Title: Glutamate--cysteine ligase (gcs-1) in Caenorhabditis elegans

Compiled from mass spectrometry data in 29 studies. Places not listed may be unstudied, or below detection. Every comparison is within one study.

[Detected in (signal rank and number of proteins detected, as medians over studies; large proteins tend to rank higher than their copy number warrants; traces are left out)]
- larva | no. 930 of 3300 (1 study)
- whole animal | no. 1200 of 4300 (5 studies, 380 to 1400)
- dauer larva | no. 1100 of 3100 (1 study)
- young adult | no. 1400 of 5200 (2 studies, 1100 to 1700)
- embryo | no. 850 of 1900 (1 study)
- L4 larva | no. 1600 of 6000 (1 study)
- whole worm | no. 860 of 1400 (1 study)
- whole organism | no. 1600 of 4100 (6 studies, 1100 to 2300)
- whole body | no. 1900 of 5100 (8 studies, middle half 1400 to 2000)
- gravid adult | no. 1800 of 3400 (1 study)
- gonad | no. 1500 of 2500 (1 study)

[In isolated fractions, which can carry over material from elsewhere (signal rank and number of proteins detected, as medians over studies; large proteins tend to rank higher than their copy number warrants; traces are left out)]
- whole-animal lysate, insoluble fraction | no. 550 of 2700 (1 study)
- whole-animal lysate, soluble fraction | no. 790 of 4000 (1 study)
- whole animal, insoluble fraction | no. 850 of 3900 (1 study)

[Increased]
- adult day 10 vs adult day 1 — single whole adult Caenorhabditis elegans worms — 1.6× (n=10)
- adult day 5 vs adult day 1 — single whole adult Caenorhabditis elegans worms — 2.2× (n=11)
- cisplatin (300 ug/ml, 6 h) vs untreated — 1-day-old adult Caenorhabditis elegans wild-type worms — 1.3× (n=4)

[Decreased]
- added Sip1 vs no added chaperone — soluble fraction of lysate from non-synchronized hsp-17 deletion Caenorhabditis elegans heated at 37 °C — 1.7× (n=4)